GLYMA_19G106800, Glyceraldehyde-3-phosphate dehydrogenase, Glycine max [I1N843]

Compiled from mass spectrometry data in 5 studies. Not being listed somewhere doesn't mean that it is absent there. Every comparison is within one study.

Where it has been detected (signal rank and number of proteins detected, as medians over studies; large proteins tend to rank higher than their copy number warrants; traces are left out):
leaf; rank 7 of 1800 (3 studies, 7 to 22)
leaf (Glycine max with Tetranychus urticae); rank 27 of 840 (1 study)
miso (microbial community with Glycine max); rank 430 of 1200 (1 study)
tofu; rank 460 of 1300 (1 study)
tempeh (microbial community with Glycine max); rank 690 of 1100 (1 study)
root; rank 2800 of 5500 (1 study)

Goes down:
roots including hypocotyl of 4-day-old soybean seedlings, cultivar Enrei; flooding (2 days) vs non-flooded, in wild type: 4.4-fold (n=3)
roots including hypocotyl of 4-day-old soybean seedlings, flooding-tolerant mutant line; flooding (2 days) vs non-flooded, in mutant line: 4.5-fold (n=3)